## Dynactin subunit 3 (DCTN3) in Sus scrofa [F1SEC0]

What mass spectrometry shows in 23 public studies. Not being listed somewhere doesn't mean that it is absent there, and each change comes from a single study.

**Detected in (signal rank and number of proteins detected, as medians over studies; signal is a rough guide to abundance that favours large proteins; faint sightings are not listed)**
* caudate nucleus | no. 980 of 5100 (1 study)
* cerebral cortex | no. 970 of 4600 (1 study)
* sperm | no. 720 of 1800 (1 study)
* fermented sausage (Sus scrofa with Lactococcus lactis) | no. 800 of 1900 (1 study)
* left ventricle | no. 1400 of 5000 (1 study)
* right atrium | no. 1400 of 5200 (1 study)
* right ventricle | no. 1500 of 5000 (1 study)
* jejunum | no. 1200 of 3500 (1 study)
* pancreatic ductal organoids | no. 1900 of 8300 (1 study)
* lung | no. 1500 of 4600 (1 study)
* left atrium | no. 1600 of 5200 (1 study)
* endometrium | no. 1600 of 5100 (1 study)
* heart left ventricle | no. 1500 of 3500 (1 study)
* pituitary gland | no. 2000 of 6400 (1 study)
* liver | no. 1900 of 5600 (1 study)
* lung | no. 1300 of 2400 (1 study)
* muscle satellite cells | no. 1400 of 2700 (1 study)
* duodenum | no. 1600 of 3500 (1 study)
* proximal colon | no. 1600 of 3500 (1 study)
* distal colon | no. 1600 of 3200 (1 study)
* sperm | no. 1200 of 1700 (1 study)
* longissimus dorsi muscle | no. 2200 of 5100 (1 study)
* skeletal muscle | no. 1700 of 3000 (1 study)
* ileum | no. 1800 of 3300 (1 study)
* pancreas | no. 2600 of 6500 (2 studies, 2400 to 2700)
* adenohypophysis | no. 1700 of 2600 (1 study)
* lung lower lobe | no. 1800 of 3200 (1 study)
* WSL cells | no. 2100 of 3600 (1 study)
* lung upper lobe | no. 1900 of 2900 (1 study)
* anterior pituitary cells | no. 2900 of 6400 (1 study)
* peripheral blood mononuclear cells | no. 2000 of 2800 (1 study)
* cecum | no. 2300 of 3500 (1 study)

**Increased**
* longissimus dorsi muscle of large-body Lijiang pigs; 6 months vs 0 months old, large-body Lijiang pigs: 1.8× (n=3)
* longissimus dorsi muscle of small-body Lijiang pigs; 6 months vs 0 months old, small-body Lijiang pigs: 1.8× (n=3)